GYG1 Glycogenin 1 in Chlorocebus sabaeus

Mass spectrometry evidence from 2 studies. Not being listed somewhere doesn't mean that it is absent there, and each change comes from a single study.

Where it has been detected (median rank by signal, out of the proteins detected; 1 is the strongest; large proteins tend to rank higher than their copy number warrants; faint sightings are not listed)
* Vero E6 cells (Chlorocebus sabaeus with Severe acute respiratory syndrome coronavirus 2); no. 3100 of 6100 (1 study)
* COS-7 cells; no. 4300 of 7900 (1 study)
* Vero E6 cells; no. 4000 of 6100 (1 study)

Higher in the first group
* SARS-CoV-2 infection (24 h) vs mock — Vero E6 African green monkey kidney cells — 1.4× (n=3)